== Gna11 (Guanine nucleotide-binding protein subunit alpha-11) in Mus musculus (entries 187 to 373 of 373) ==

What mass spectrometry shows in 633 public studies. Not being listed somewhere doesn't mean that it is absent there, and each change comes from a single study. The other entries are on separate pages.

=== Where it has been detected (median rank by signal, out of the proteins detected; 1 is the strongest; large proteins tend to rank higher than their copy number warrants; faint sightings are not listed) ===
- spleen [rank 2500 of 7500 (9 studies, middle half 1900 to 2700)]
- TtT/GF cells [rank 1300 of 2000 (1 study)]
- iKras PDAC cells [rank 2000 of 5100 (1 study)]
- submandibular gland [rank 1800 of 3900 (1 study)]
- quadriceps muscle [rank 1900 of 4200 (2 studies, 960 to 2800)]
- soleus muscle [rank 2000 of 4800 (5 studies, 1200 to 2900)]
- heart left ventricle [rank 2000 of 4600 (4 studies, 1500 to 2300)]
- back skin [rank 1700 of 3600 (1 study)]
- muscle [rank 1800 of 3500 (2 studies, 1700 to 1800)]
- MEF cells [rank 2100 of 5100 (1 study)]
- fetal liver HSPCs [rank 1900 of 3800 (1 study)]
- heart infarct border zone [rank 1600 of 2900 (1 study)]
- skeletal muscle [rank 1900 of 3700 (8 studies, middle half 1500 to 2100)]
- inhibitory forebrain neurons [rank 1900 of 3800 (1 study)]
- gastruloids [rank 2200 of 5000 (1 study)]
- ML-1 cells [rank 2600 of 7000 (1 study)]
- spermatogonia [rank 2600 of 7300 (1 study)]
- Purkinje cells [rank 1600 of 2600 (1 study)]
- cardiac endothelial cells [rank 1500 of 2100 (1 study)]
- AML12 cells [rank 2000 of 3900 (2 studies, 1700 to 2300)]
- KPK cells [rank 2000 of 3700 (1 study)]
- sublingual gland [rank 2100 of 3900 (1 study)]
- prostate [rank 1900 of 3100 (2 studies, 1700 to 2100)]
- CLU177 cells [rank 2200 of 4100 (1 study)]
- gastrocnemius muscle [rank 2000 of 3400 (5 studies, 1200 to 2500)]
- Pfa1 embryonic fibroblasts [rank 1900 of 2800 (1 study)]
- muscle satellite cells [rank 1800 of 2700 (1 study)]
- NSC-34 cells [rank 2800 of 6300 (1 study)]
- lung neutrophils [rank 2300 of 3800 (1 study)]
- lung adenocarcinoma cells [rank 2800 of 5500 (1 study)]
- bone marrow [rank 3300 of 7600 (2 studies, 2200 to 4400)]
- Y1 cells [rank 2200 of 3400 (1 study)]
- round spermatids [rank 3000 of 6100 (2 studies, 2800 to 3200)]
- B16-F10 cells [rank 3400 of 7400 (1 study)]
- CD8+ T cells [rank 3500 of 7200 (4 studies, 2500 to 4500)]
- cortical GFP-negative cells [rank 2900 of 4700 (1 study)]
- CGR8 cells [rank 3300 of 6000 (1 study)]
- peritoneal macrophages [rank 3600 of 6800 (1 study)]
- microglia [rank 3600 of 6700 (6 studies, 2800 to 4500)]
- cultured microglia [rank 3900 of 7000 (1 study)]
- cytotoxic T cells [rank 3900 of 6800 (2 studies, 3800 to 4000)]
- spinal cord neural stem cells [rank 3600 of 5400 (1 study)]
- T cells [rank 4500 of 7400 (1 study)]
- bone marrow inflammatory monocytes [rank 4400 of 6700 (1 study)]
- splenic red pulp macrophages [rank 4300 of 6400 (1 study)]
- Th2 cells [rank 4700 of 7100 (1 study)]
- BV-2 cells [rank 4700 of 7100 (2 studies, 4000 to 5500)]
- activated B cells [rank 5000 of 7800 (2 studies, 4900 to 5000)]
- spinal cord macrophages [rank 5200 of 8400 (1 study)]
- embryo head [rank 5000 of 7400 (1 study)]
- bone marrow-derived macrophages [rank 5300 of 7800 (1 study)]
- IMG microglial cells [rank 5800 of 8300 (1 study)]

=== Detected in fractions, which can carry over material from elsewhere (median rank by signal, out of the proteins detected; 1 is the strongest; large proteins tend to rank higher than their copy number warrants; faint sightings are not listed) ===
- lung, extracellular vesicles [rank 140 of 2600 (1 study)]
- intestine, integral membranes [rank 120 of 1900 (1 study)]
- brain, synaptic vesicles [rank 160 of 3100 (1 study)]
- intestinal organoids, mitochondria [rank 150 of 2700 (1 study)]
- striatum, synaptosomes [rank 330 of 7800 (1 study)]
- cerebral cortex, synaptosomes [rank 360 of 8100 (1 study)]
- dermal microvascular endothelial cells, extracellular vesicles [rank 300 of 3300 (1 study)]
- brain microvessels, microvascular fragments [rank 510 of 9100 (1 study)]
- B16-F10 cells, extracellular vesicles [rank 210 of 1400 (2 studies, 140 to 280)]
- lung, integral membranes [rank 260 of 2200 (1 study)]
- brain, myelin [rank 210 of 1300 (2 studies, 150 to 280)]
- kidney, integral membranes [rank 250 of 1700 (1 study)]
- hippocampus, synaptosomes [rank 390 of 4000 (4 studies, 270 to 730)]
- cortical neuron neurites, neurites [rank 430 of 4500 (1 study)]
- hepatic stellate cells, membranes [rank 400 of 3900 (1 study)]
- forebrain, integral membranes [rank 280 of 1900 (1 study)]
- K7M2 cells, extracellular vesicles [rank 180 of 700 (1 study)]
- striatum, extracellular vesicles [rank 190 of 790 (1 study)]
- MC3T3-E1 cells, matrix vesicles [rank 280 of 1600 (1 study)]
- B16-F1 cells, extracellular vesicles [rank 270 of 1500 (1 study)]
- small intestinal epithelial cells, membranes [rank 570 of 6400 (1 study)]
- urinary bladder, integral membranes [rank 310 of 1800 (1 study)]
- 4T1 cells, big extracellular vesicles [rank 180 of 620 (1 study)]
- hippocampus, FACS-sorted mossy fiber synaptosomes [rank 370 of 2400 (1 study)]
- C2C12 cells, cytoplasm [rank 640 of 6900 (1 study)]
- brain and spinal cord, myelin [rank 520 of 4400 (1 study)]
- tail tendon, soluble fraction [rank 400 of 2600 (1 study)]
- placenta, extracellular vesicles [rank 280 of 1200 (1 study)]
- kidney, extracted fraction [rank 400 of 2300 (1 study)]
- liver, extracellular matrix [rank 440 of 2800 (1 study)]
- cortical neuron soma, soma [rank 630 of 5800 (1 study)]
- striatum, synaptic membranes [rank 460 of 2700 (2 studies, 430 to 480)]
- embryonic fibroblasts, membranes [rank 560 of 3700 (1 study)]
- brain, extracellular vesicles [rank 420 of 2100 (3 studies, 130 to 560)]
- striatum synaptosomes, synaptosomes [rank 480 of 2500 (1 study)]
- hippocampus, cytosol [rank 840 of 7800 (1 study)]
- retina, membranes [rank 620 of 4200 (1 study)]
- mesothelial cells, membranes [rank 760 of 6000 (1 study)]
- cerebral cortex, cytosol [rank 910 of 8200 (1 study)]
- B16-F1R2 cells, extracellular vesicles [rank 400 of 1500 (1 study)]
- brain endothelial cells, extracellular vesicles [rank 720 of 4900 (1 study)]
- adipocytes, extracellular vesicles [rank 450 of 1800 (1 study)]
- frontal cortex, synaptosomes [rank 590 of 3000 (1 study)]
- brain, membranes [rank 680 of 3900 (3 studies, 430 to 1100)]
- spleen, integral membranes [rank 520 of 2200 (1 study)]
- inferior colliculus, synaptosome-enriched P2 fraction [rank 760 of 4700 (1 study)]
- GT1-7 cells, light organelle pellet [rank 730 of 3500 (1 study)]
- cerebellum, synaptic membranes [rank 690 of 3000 (1 study)]
- prefrontal cortex, synaptic membranes [rank 720 of 3100 (1 study)]
- hippocampus, P2 membrane fraction [rank 700 of 2900 (1 study)]
- C2C12 cells, nucleus [rank 1000 of 5800 (1 study)]
- brown adipose tissue, mitochondria [rank 860 of 4300 (1 study)]
- brown adipocytes, mitochondria [rank 790 of 3200 (1 study)]
- bone marrow, membranes [rank 1300 of 8900 (1 study)]
- hippocampus, synaptic membranes [rank 800 of 2900 (1 study)]
- E0771 LM2 cells, plasma membrane [rank 870 of 3300 (1 study)]
- pancreas, soluble fraction [rank 1000 of 4000 (1 study)]
- lung, nuclear extract [rank 1400 of 7400 (1 study)]
- synaptosomes [rank 890 of 3000 (1 study)]
- cerebral cortex, synaptoneurosomes [rank 1500 of 8600 (1 study)]
- heart, membranes [rank 1200 of 4900 (1 study)]
- brain, synaptoneurosomes [rank 1200 of 4300 (1 study)]
- liver, cytoplasm [rank 1500 of 6600 (1 study)]
- gonadal white adipocytes, culture medium [rank 1800 of 6900 (1 study)]

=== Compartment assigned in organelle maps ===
- plasma membrane [cortical neurons, liver, E14TG2a cells]

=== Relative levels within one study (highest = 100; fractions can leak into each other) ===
- right atrium 100, left atrium 96, right ventricle 49, left ventricle 18
- brain 100, kidney 78, liver 52
- intestinal villus 100, intestinal smooth muscle 86, intestinal crypt (Paneth cell-enriched) 36
- lung 100, kidney 52
- tendon 100, muscle-tendon junction 32, skeletal muscle 21
- cultured microglia 100, microglia 96, BV-2 cells 35
- brain 100, kidney 55, liver 37
- brain 100, lung 75, gonadal adipose tissue 72, subcutaneous white adipose tissue 65, down to skeletal muscle 14
- sciatic nerve 100, dorsal spinal cord 65, dorsal root ganglion 42, paw skin 17
- fractions of neural stem cells: cytosol 100, whole 71, nucleus 42
- fractions of 4T1 cells: blebbisomes 100, motile vesicles 76, small extracellular vesicles 74, large extracellular vesicles 55, down to 2800 g pellet 30

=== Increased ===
- primary B cells from mouse lymph nodes | activated vs naive | 2.6-fold (n=3)
- CD19+ B cells sorted from lymph nodes of adult C57BL/6 mice | LPS and IL-4 (24 h) vs naive | 1.5-fold (n=3)
- splenic CD23+ B cells from mice, purified and stimulated in vitro | TLR9 ligand added vs none, in wild-type B cells stimulated with anti-IgM and anti-CD40 | 1.4-fold (n=4)
- splenic CD23+ B cells from mice, purified and stimulated in vitro | TLR9 ligand added vs none, in Rock1 knockout B cells stimulated with anti-IgM and anti-CD40 | 1.4-fold (n=4)
- B cells purified from lymph nodes of adult C57BL/6 mice | anti-CD40 (40 h) vs naive | 2.3-fold (n=3)
- B cells purified from lymph nodes of adult C57BL/6 mice | anti-CD40 + IL-4 (40 h) vs naive | 5.6-fold (n=3)
- B cells purified from lymph nodes of adult C57BL/6 mice | anti-IgM + anti-CD40 (40 h) vs naive | 3.3-fold (n=3)
- B cells purified from lymph nodes of adult C57BL/6 mice | anti-IgM + anti-CD40 + IL-4 (40 h) vs naive | 4.5-fold (n=3)
- B cells purified from lymph nodes of adult C57BL/6 mice | anti-IgM + IL-4 (40 h) vs naive | 6.1-fold (n=3)
- primary CD4+ T cells from mice transduced with an empty vector | CD3/CD28 activation for 24 h vs non-stimulated, empty vector | 1.5-fold (n=4)
- primary CD4+ T cells from mice transduced with an empty vector | CD3/CD28 activation for 48 h vs non-stimulated, empty vector | 1.7-fold (n=4)
- mouse embryonic fibroblasts and early iPSC colonies during reprogramming with Yamanaka factors | CYLD-deficient vs wild-type, day 3 of reprogramming | 1.9-fold (n=3)
- mini-gut organoids grown from mouse Lgr5+ intestinal stem cells in Matrigel | differentiated enterocyte-like state (Wnt inhibition with IWP-2) vs crypt-like state (Wnt stimulation with CHIR99021) | 4.4-fold (n=3)
- mini-gut organoids grown in Matrigel from mouse Lgr5+ intestinal stem cells | differentiated (Wnt inhibition, IWP-2) vs crypt-like (Wnt stimulation, CHIR99021) | 4.4-fold (n=3)
- matrix vesicles isolated from extracellular matrix of MC3T3-E1 mouse osteoblast cultures | day 21 vs day 7 of osteogenic differentiation | 1.8-fold (n=3)
- neocortex lysate of CD-1 mice | E15.5 vs E14 | 1.9-fold (n=3)
- retina of mice | Ddx41 KI/KI knock-in vs wild type | 1.5-fold (n=3)
- testis of six-week-old male C57 mice | NHWD870 (4 mg/kg, 3 weeks) vs untreated | 1.5-fold (n=3)

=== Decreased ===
- decellularized extracellular matrix of colon from mice | DSS colitis day 10 vs healthy | 1.6-fold (n=5)
- decellularized extracellular matrix of colon from mice | DSS colitis day 38 vs healthy | 1.7-fold (n=5)
- EpCAM+ colonic epithelial cells sorted from distal colon of C57BL/6 mice | wild-type C. rodentium-attached cells (6 dpi) vs uninfected | 2-fold (n=3)
- EpCAM+ colonic epithelial cells sorted from distal colon of C57BL/6 mice | CRM12 C. rodentium-attached cells (6 dpi) vs uninfected | 2-fold (n=3)
- epididymal visceral white adipose tissue of mice | 4 weeks high-fat diet then 4 weeks chow vs 8 weeks regular chow | 2.8-fold (n=5)
- mouse embryonic stem cell-derived gastruloids | 48 h vs 0 h | 1.5-fold (n=3)
- mouse embryonic stem cell-derived gastruloids | 72 h vs 0 h | 1.7-fold (n=3)
- medium conditioned for 24 h by gonadal white adipose tissue adipocytes from high-fat-diet-fed mice | medium from Atg7 knockout adipocytes vs medium from wild type adipocytes, both on high-fat diet | 1.9-fold (n=4)
- intestinal epithelial cells isolated from the colon of mice | wild-type Citrobacter rodentium infection vs uninfected | 1.4-fold (n=2)
- livers of adult female mice after 24 h fasting | hepatocyte Tsc1 knockout with RagA GTP vs wild type | 1.3-fold (n=4)
- liver of mice | old (19-21 months) vs young adult (3-4 months) | 1.6-fold (n=5)
- cytoplasmic fraction of livers from 3-month-old C57BL/6 mice | hepatocyte-specific Atg7 knockout vs control | 1.7-fold
- superior mesenteric artery of 14-week-old mice | smooth muscle-specific LRP1 knockout vs wild type | 2.2-fold (n=4)
- visceral white adipose tissue of adult male C57BL/6 mice | high-fat diet vs control diet | 1.9-fold (n=6)

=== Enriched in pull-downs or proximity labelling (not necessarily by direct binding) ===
- streptavidin pull-downs of V5-FZD4-BioID from mouse bEnd.3 brain endothelial cells vs streptavidin pull-downs of GFP-BioID from mouse bEnd.3 brain endothelial cells | FZD4-BioID pull-down vs GFP-BioID pull-down | 2.9-fold (n=2)
- streptavidin pull-downs from somatosensory cortex of Tlx3-Cre mice (layer 5 IT neurons) | PSD-targeted TurboID vs cytoplasmic TurboID | 2.2-fold (n=3)

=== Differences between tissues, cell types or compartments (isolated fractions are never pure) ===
- Mus musculus 4T1 cells | big EVs vs small EVs | 2-fold higher (n=3)
- Mus musculus | cTECs vs mTECs | 1.5-fold higher (n=3)
- Mus musculus | dorsal spinal cord vs dorsal root ganglia | 1.6-fold higher (n=6)
- laser-capture microdissected regions of mouse small intestine | crypt region (Paneth cell-enriched) vs villi | 2.8-fold lower (n=3)
- laser-capture microdissected regions of mouse small intestine | crypt region (Paneth cell-enriched) vs smooth muscle | 2.3-fold lower (n=3)
- Mus musculus | kidney vs brain | 1.8-fold lower (n=2)
- Mus musculus nuclear extract | kidney vs liver, ZT10 | 2.4-fold higher (n=3)
- heart tissue of mice | left atrium vs left ventricle | 5.4-fold higher (n=3)
- Mus musculus | Lgr5-high cells vs Lgr5-low cells | 1.7-fold lower (n=12)
- Mus musculus | liver vs brain | 1.9-fold lower (n=2)
- Mus musculus | liver vs brain | 2.7-fold lower (n=2)
- Mus musculus | lung vs kidney | 1.6-fold higher (n=3)
- Mus musculus nuclear extract | lung vs liver, ZT7 | 4.3-fold higher (n=3)
- Mus musculus nuclear extract | lung vs liver, ZT10 | 4.2-fold higher (n=3)
- mouse neural stem cells | nucleus vs whole cell input | 1.7-fold lower (n=4)
- mouse neural stem cells | nucleus vs cytosol | 2.4-fold lower (n=4)
- Mus musculus | pDC vs cDC2 | 1.7-fold higher (n=4)
- heart tissue of mice | right atrium vs right ventricle | 1.9-fold higher (n=3)
- Mus musculus | epithelial cell-enriched fraction vs whole jejunum tissue | 1.9-fold higher (n=9)
- Mus musculus T-cell blasts | TIS vs parental cell lysate | 22-fold higher (n=3)
- Mus musculus T-cell blasts | exosomes vs parental cell lysate | 18-fold higher (n=3)
- Mus musculus T-cell blasts | TIS vs parental cell lysate | quantified only in CD8 TIS (n=3)
- Mus musculus T-cell blasts | exosomes vs parental cell lysate | quantified only in CD8 exosomes (n=3)
- soleus muscle of mice, dissected into parts | tendon vs central muscle | 4.6-fold higher (n=4)
- soleus muscle of mice, dissected into parts | tendon vs muscle-tendon junction | 2.4-fold higher (n=4)